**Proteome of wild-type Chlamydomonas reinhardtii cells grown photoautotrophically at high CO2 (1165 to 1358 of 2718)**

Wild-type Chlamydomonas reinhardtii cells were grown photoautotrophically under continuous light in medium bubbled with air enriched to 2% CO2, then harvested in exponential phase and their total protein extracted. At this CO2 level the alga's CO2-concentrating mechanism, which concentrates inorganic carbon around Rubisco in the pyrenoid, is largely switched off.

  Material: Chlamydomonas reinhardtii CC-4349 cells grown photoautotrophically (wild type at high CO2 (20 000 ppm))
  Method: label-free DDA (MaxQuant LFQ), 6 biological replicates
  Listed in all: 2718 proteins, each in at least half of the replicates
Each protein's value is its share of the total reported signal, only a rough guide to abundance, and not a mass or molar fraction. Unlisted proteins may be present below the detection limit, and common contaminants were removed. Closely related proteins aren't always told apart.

1165. CHLRE_02g118900v5 (Metal-dependent protein hydrolase) | 100 ppm, detected in 5 of 6
1166. Cre06.g304500_4532.1.p | 100 ppm
1167. Cre14.g801644_4532.2.p | 100 ppm
1168. CHLRE_02g077750v5 (Flagellar associated protein) | 100 ppm
1169. CHLRE_01g005850v5 (Corrinoid adenosyltransferase MMAB) | 100 ppm
1170. CHLRE_10g425950v5 (YbaK/aminoacyl-tRNA synthetase-associated domain-containing protein) | 100 ppm
1171. CHLRE_17g742450v5 (glutathione transferase) | 100 ppm
1172. CHLRE_03g145507v5 (Uncharacterized protein) | 100 ppm
1173. CHLRE_07g356400v5 (GMP phosphodiesterase delta subunit domain-containing protein) | 100 ppm
1174. CHLRE_10g422300v5 (thioredoxin-dependent peroxiredoxin) | 100 ppm
1175. CHLRE_12g493150v5 (Vitamin K epoxide reductase domain-containing protein) | 100 ppm
1176. CHLRE_02g086600v5 (Uncharacterized protein) | 100 ppm
1177. CHLRE_13g606050v5 (Tyrosine--tRNA ligase) | 100 ppm
1178. CHLRE_06g273750v5 (ABC transporter domain-containing protein) | 100 ppm
1179. CHLRE_07g352350v5 (AAA+ ATPase domain-containing protein) | 100 ppm
1180. CHLRE_12g540076v5 (FACT complex subunit) | 100 ppm
1181. Cre05.g800511_4532.1.p | 100 ppm, detected in 5 of 6
1182. CHLRE_09g393900v5 (GTP cyclohydrolase II) | 100 ppm
1183. CHLRE_10g425700v5 (Uncharacterized protein) | 100 ppm
1184. CHLRE_09g395250v5 (Cilia- and flagella-associated protein 36) | 100 ppm
1185. CHLRE_14g627850v5 (4-hydroxy-tetrahydrodipicolinate reductase) | 100 ppm
1186. CHLRE_03g194517v5 (CCHC-type domain-containing protein) | 100 ppm
1187. CHLRE_03g183400v5 (Uncharacterized protein) | 100 ppm
1188. CHLRE_02g103100v5 (Ketoreductase domain-containing protein) | 100 ppm
1189. CHLRE_06g253755v5 (OTU domain-containing protein) | 100 ppm, detected in 3 of 6
1190. CHLRE_09g386743v5 (Uncharacterized protein) | 99 ppm
1191. CHLRE_16g663400v5 (Uncharacterized protein) | 99 ppm
1192. CHLRE_13g586916v5 (Uncharacterized protein) | 99 ppm
1193. CHLRE_14g633650v5 (PRP1 splicing factor N-terminal domain-containing protein) | 99 ppm
1194. CHLRE_12g527300v5 (AAA+ ATPase domain-containing protein) | 99 ppm, detected in 5 of 6
1195. CHLRE_12g538500v5 (Small-subunit processome Utp12 domain-containing protein) | 98 ppm
1196. CHLRE_08g380201v5 (Uncharacterized protein) | 98 ppm
1197. CHLRE_17g698450v5 (Uncharacterized protein) | 98 ppm
1198. CHLRE_17g732300v5 (Galactokinase) | 98 ppm
1199. CHLRE_16g659850v5 (Uncharacterized protein) | 98 ppm
1200. CHLRE_06g296250v5 (Lysine--tRNA ligase) | 97 ppm
1201. CHLRE_17g726050v5 (Ubiquitin carboxyl-terminal hydrolase) | 97 ppm
1202. Cre15.g801718_4532.1.p | 97 ppm
1203. Cre08.g382350_4532.2.p | 97 ppm
1204. CHLRE_03g206550v5 (Uncharacterized protein) | 97 ppm
1205. CHLRE_13g589450v5 (VWFA domain-containing protein) | 97 ppm
1206. CHLRE_12g503650v5 (Methyltransferase type 11 domain-containing protein) | 97 ppm
1207. CHLRE_05g241450v5 (SRP54-type proteins GTP-binding domain-containing protein) | 97 ppm
1208. CHLRE_13g576400v5 (Uncharacterized protein) | 97 ppm
1209. CHLRE_13g567800v5 (Serine/threonine protein phosphatase 2A regulatory subunit) | 96 ppm
1210. CHLRE_14g630400v5 (NADP-dependent oxidoreductase domain-containing protein) | 96 ppm
1211. CHLRE_12g489150v5 (SH2 domain-containing protein) | 96 ppm
1212. CHLRE_12g551950v5 (Protein LHCP TRANSLOCATION DEFECT) | 96 ppm
1213. CHLRE_01g029650v5 (Vacuolar protein sorting-associated protein 35) | 96 ppm
1214. CHLRE_02g082825v5 (serine--tRNA ligase) | 96 ppm
1215. CHLRE_09g387393v5 (histone deacetylase) | 96 ppm
1216. CHLRE_06g302700v5 (Uncharacterized protein) | 96 ppm
1217. CHLRE_04g231026v5 (Chromo domain-containing protein) | 96 ppm
1218. CHLRE_06g274650v5 (NAD(P)-binding domain-containing protein) | 95 ppm
1219. CHLRE_03g158800v5 (S-formylglutathione hydrolase) | 95 ppm
1220. CHLRE_06g278086v5 (Uncharacterized protein) | 95 ppm, detected in 4 of 6
1221. CHLRE_02g087950v5 (methionine--tRNA ligase) | 95 ppm
1222. CHLRE_09g414200v5 (Uncharacterized protein) | 95 ppm
1223. CHLRE_14g619166v5 (non-specific serine/threonine protein kinase) | 95 ppm
1224. CHLRE_12g534600v5 (Uncharacterized protein) | 94 ppm
1225. CHLRE_01g046652v5 (tRNA-binding domain-containing protein) | 94 ppm
1226. CHLRE_17g734400v5 (Cullin family profile domain-containing protein) | 94 ppm
1227. CHLRE_16g673617v5 (Prokaryotic-type class I peptide chain release factors domain-containing protein) | 94 ppm
1228. CHLRE_12g531900v5 (Flavodoxin-like domain-containing protein) | 94 ppm
1229. CHLRE_04g218150v5 (protein-serine/threonine phosphatase) | 94 ppm, detected in 5 of 6
1230. CHLRE_06g284900v5 (Peptidyl-prolyl cis-trans isomerase) | 94 ppm
1231. CHLRE_10g450450v5 (Uncharacterized protein) | 94 ppm, detected in 5 of 6
1232. CHLRE_07g330300v5 (RRM domain-containing protein) | 94 ppm
1233. CHLRE_14g615950v5 (Elongation factor EF-3) | 94 ppm
1234. CHLRE_12g497850v5 (Uncharacterized protein) | 93 ppm
1235. CHLRE_14g625500v5 (Uncharacterized protein) | 93 ppm
1236. CHLRE_16g674250v5 (RRM domain-containing protein) | 93 ppm
1237. CHLRE_06g274500v5 (RRM domain-containing protein) | 93 ppm
1238. CHLRE_01g003376v5 (DnaJ homolog subfamily C member 2) | 93 ppm
1239. CHLRE_14g629550v5 (THUMP domain-containing protein) | 92 ppm
1240. CHLRE_03g169900v5 (CR008 protein) | 92 ppm
1241. CHLRE_16g663600v5 (Major facilitator superfamily (MFS) profile domain-containing protein) | 91 ppm
1242. CHLRE_06g278211v5 (Uncharacterized protein) | 91 ppm, detected in 5 of 6
1243. CHLRE_01g020350v5 (Uncharacterized protein) | 91 ppm, detected in 3 of 6
1244. CHLRE_02g107450v5 (sulfate adenylyltransferase) | 91 ppm
1245. CHLRE_03g177053v5 (TATA-binding protein interacting (TIP20) domain-containing protein) | 91 ppm
1246. CHLREDRAFT_190403 (Mitochondrial cardiolipin hydrolase) | 91 ppm
1247. CHLRE_12g508000v5 (Protein TIC 40, chloroplastic) | 91 ppm
1248. CHLRE_01g024350v5 (Transmembrane 9 superfamily member) | 91 ppm, detected in 5 of 6
1249. Cre06.g257000_4532.1.p | 91 ppm
1250. Cre17.g702150_4532.1.p | 90 ppm
1251. CHLRE_09g402500v5 (V-type proton ATPase subunit a) | 90 ppm
1252. CHLRE_11g467781v5 (ABC transporter domain-containing protein) | 90 ppm
1253. CHLRE_06g296983v5 (SUMO-activating enzyme subunit) | 90 ppm
1254. CHLRE_11g478100v5 (SnoaL-like domain-containing protein) | 90 ppm, detected in 4 of 6
1255. CHLRE_03g175250v5 (Squalene synthase) | 89 ppm
1256. CHLRE_13g570350v5 (ABC1 atypical kinase-like domain-containing protein) | 89 ppm
1257. CHLRE_12g517400v5 (Uncharacterized protein) | 89 ppm
1258. CHLRE_12g498450v5 (RCC1-like domain-containing protein) | 89 ppm
1259. CHLRE_06g296600v5 (Lumazine-binding domain-containing protein) | 89 ppm
1260. CHLRE_09g396500v5 (Sucrose phosphatase-like domain-containing protein) | 89 ppm, detected in 5 of 6
1261. CHLRE_03g171050v5 (Glycoside hydrolase) | 89 ppm
1262. CHLRE_16g679600v5 (U2A'/phosphoprotein 32 family A C-terminal domain-containing protein) | 88 ppm
1263. CHLRE_16g680454v5 (Uncharacterized protein) | 88 ppm
1264. CHLRE_02g073200v5 (Threonine dehydratase) | 88 ppm
1265. CHLRE_24g755497v5 (Uncharacterized protein) | 88 ppm
1266. CHLRE_12g534250v5 (Plastid lipid-associated protein/fibrillin conserved domain-containing protein) | 88 ppm, detected in 5 of 6
1267. CHLRE_07g352650v5 (RRM domain-containing protein) | 88 ppm
1268. CHLRE_06g261700v5 (Ribosome assembly factor mrt4) | 88 ppm, detected in 5 of 6
1269. CHLRE_06g306800v5 (non-specific serine/threonine protein kinase) | 88 ppm
1270. Cre17.g702500_4532.1.p | 88 ppm
1271. CHLRE_13g602650v5 (Rhodanese domain-containing protein) | 88 ppm
1272. CHLRE_01g004950v5 (DJ-1/PfpI domain-containing protein) | 88 ppm, detected in 5 of 6
1273. CHLRE_06g278256v5 (Uncharacterized protein) | 88 ppm
1274. CHLRE_01g053000v5 (Glycerol-3-phosphate dehydrogenase [NAD(+)]) | 88 ppm
1275. CHLRE_05g237700v5 (Nucleolar protein 10) | 87 ppm, detected in 5 of 6
1276. CHLRE_12g556600v5 (NADP-dependent glyceraldehyde-3-phosphate dehydrogenase) | 87 ppm
1277. CHLRE_10g452350v5 (Uncharacterized protein) | 87 ppm, detected in 4 of 6
1278. CHLRE_03g146487v5 (Uncharacterized protein) | 87 ppm
1279. CHLRE_14g616600v5 (G domain-containing protein) | 87 ppm
1280. CHLRE_07g324600v5 (AP complex subunit sigma) | 87 ppm, detected in 5 of 6
1281. CHLRE_10g459500v5 (Nucleolar GTP-binding protein 1) | 86 ppm
1282. CHLRE_04g225350v5 (GYF domain-containing protein) | 86 ppm
1283. CHLRE_16g679669v5 (2-C-methyl-D-erythritol 4-phosphate cytidylyltransferase, chloroplastic) | 86 ppm
1284. CHLRE_02g079550v5 (Dynamin-related GTPase) | 86 ppm
1285. CHLRE_06g249250v5 (Ribosomal protein eL8/eL30/eS12/Gadd45 domain-containing protein) | 86 ppm, detected in 4 of 6
1286. CHLRE_01g047550v5 (Uncharacterized protein) | 86 ppm
1287. CHLRE_02g095082v5 (Nucleosome assembly protein) | 86 ppm, detected in 5 of 6
1288. CHLRE_04g217933v5 (Uncharacterized protein) | 86 ppm
1289. CHLRE_16g683550v5 (Methionine synthase reductase) | 86 ppm
1290. CHLRE_12g513750v5 (Glutaredoxin domain-containing protein) | 85 ppm
1291. CHLRE_01g007774v5 (RING-type domain-containing protein) | 85 ppm
1292. CHLRE_12g494350v5 (Transmembrane 9 superfamily member) | 85 ppm
1293. CHLRE_16g689647v5 (Argonaute-like protein) | 85 ppm
1294. Cre10.g439400_4532.1.p | 85 ppm
1295. CHLRE_02g091550v5 (Uncharacterized protein) | 85 ppm
1296. CHLRE_16g665600v5 (non-specific serine/threonine protein kinase) | 85 ppm, detected in 5 of 6
1297. CHLRE_10g435850v5 (Ketopantoate reductase N-terminal domain-containing protein) | 85 ppm
1298. CHLRE_14g625750v5 (Uncharacterized protein) | 85 ppm
1299. CHLRE_16g687182v5 (SAM domain-containing protein) | 85 ppm
1300. CHLRE_01g035350v5 (enoyl-[acyl-carrier-protein] reductase) | 85 ppm
1301. CHLRE_03g207713v5 (isoamylase) | 85 ppm
1302. CHLRE_12g522550v5 (Kinesin-like protein) | 84 ppm
1303. CHLRE_17g728800v5 (Isopropylmalate dehydrogenase-like domain-containing protein) | 84 ppm
1304. CHLRE_14g628100v5 (RRM domain-containing protein) | 84 ppm
1305. CHLRE_10g421850v5 (AD domain-containing protein) | 84 ppm
1306. CHLRE_08g368500v5 (Uncharacterized protein) | 84 ppm, detected in 5 of 6
1307. CHLRE_01g063997v5 (LsmAD domain-containing protein) | 84 ppm
1308. CHLRE_14g611950v5 (Uncharacterized protein) | 84 ppm
1309. CHLRE_04g224750v5 (Uncharacterized protein) | 84 ppm
1310. CHLRE_07g330750v5 (Pherophorin domain-containing protein) | 84 ppm
1311. CHLRE_05g233950v5 (Cyanobacterial aminoacyl-tRNA synthetase CAAD domain-containing protein) | 83 ppm, detected in 5 of 6
1312. CHLRE_03g208050v5 (3-hydroxyacyl-[acyl-carrier-protein] dehydratase) | 83 ppm
1313. Cre12.g507558_4532.1.p | 83 ppm
1314. CHLRE_09g409100v5 (Uroporphyrinogen-III synthase) | 83 ppm
1315. Cre15.g801719_4532.1.p | 83 ppm, detected in 4 of 6
1316. CHLRE_06g311850v5 (Haloacid dehalogenase-like hydrolase) | 83 ppm, detected in 4 of 6
1317. CHLRE_06g257850v5 (Protein phosphatase) | 83 ppm
1318. CHLRE_07g327350v5 (Calcium/calmodulin-dependent protein kinase II association-domain domain-containing protein) | 83 ppm
1319. CHLRE_12g524300v5 (Uncharacterized protein) | 83 ppm, detected in 5 of 6
1320. CHLRE_17g705500v5 (Pherophorin domain-containing protein) | 83 ppm
1321. CHLRE_06g302750v5 (Serine-threonine kinase receptor-associated protein) | 83 ppm
1322. CHLRE_06g257950v5 (Aspartate aminotransferase) | 83 ppm
1323. CHLRE_16g675958v5 (Transmembrane 9 superfamily member) | 82 ppm
1324. Cre05.g248450_4532.1.p | 82 ppm
1325. CHLRE_17g715350v5 (Arf-GAP domain-containing protein) | 82 ppm
1326. CHLRE_03g145207v5 (Uncharacterized protein) | 82 ppm
1327. CHLRE_06g262100v5 (glutathione-disulfide reductase) | 82 ppm
1328. CHLRE_13g576760v5 (Uncharacterized protein) | 82 ppm
1329. CHLRE_06g259100v5 (Uncharacterized protein) | 82 ppm
1330. CHLRE_17g741200v5 (Microtubule-associated protein EB1) | 82 ppm
1331. CHLRE_02g095122v5 (peptidylprolyl isomerase) | 82 ppm
1332. CHLRE_09g393136v5 (ENTH domain-containing protein) | 82 ppm
1333. CHLRE_03g169850v5 (cysteine--tRNA ligase) | 81 ppm
1334. CHLRE_16g685400v5 (Uncharacterized protein) | 81 ppm
1335. CHLRE_03g177350v5 (Uncharacterized protein) | 81 ppm
1336. CHLRE_10g456250v5 (Uncharacterized protein) | 81 ppm, detected in 4 of 6
1337. CHLRE_14g620350v5 (3,4-dihydroxy-2-butanone-4-phosphate synthase) | 81 ppm, detected in 5 of 6
1338. CHLRE_01g047700v5 (peptidylprolyl isomerase) | 81 ppm
1339. CHLRE_12g555450v5 (Inositol polyphosphate multikinase) | 81 ppm
1340. CHLRE_12g492600v5 (FAS1 domain-containing protein) | 81 ppm
1341. CHLRE_08g364700v5 (RRM domain-containing protein) | 81 ppm
1342. CHLRE_12g527550v5 (Uncharacterized protein) | 81 ppm
1343. CHLRE_08g382800v5 (Uncharacterized protein) | 81 ppm
1344. CHLRE_06g278215v5 (3-hydroxyisobutyryl-CoA hydrolase) | 81 ppm
1345. CHLRE_13g592150v5 (DEAD-box ATP-dependent RNA helicase 21) | 80 ppm
1346. CHLRE_09g387000v5 (Uncharacterized protein) | 80 ppm
1347. CHLRE_02g076300v5 (Uroporphyrinogen decarboxylase) | 80 ppm, detected in 5 of 6
1348. CHLRE_12g510850v5 (Uncharacterized protein) | 80 ppm, detected in 5 of 6
1349. CHLRE_03g201100v5 (AAA+ ATPase domain-containing protein) | 80 ppm
1350. CHLRE_12g553250v5 (Phosphofructokinase domain-containing protein) | 80 ppm
1351. CHLRE_03g181500v5 (4-alpha-glucanotransferase) | 79 ppm
1352. CHLRE_17g745697v5 (Protein ENHANCED DISEASE RESISTANCE 2 C-terminal domain-containing protein) | 79 ppm
1353. CHLRE_07g333950v5 (SM/Sec1-family protein) | 79 ppm
1354. CHLRE_17g696350v5 (Uncharacterized protein) | 79 ppm, detected in 4 of 6
1355. CHLRE_06g284700v5 (alanine transaminase) | 79 ppm
1356. CHLRE_07g328400v5 (RNA binding protein) | 79 ppm
1357. CHLRE_16g660800v5 (Tim44-like domain-containing protein) | 78 ppm
1358. CHLRE_16g687518v5 (Translation initiation factor eIF2B subunit alpha) | 78 ppm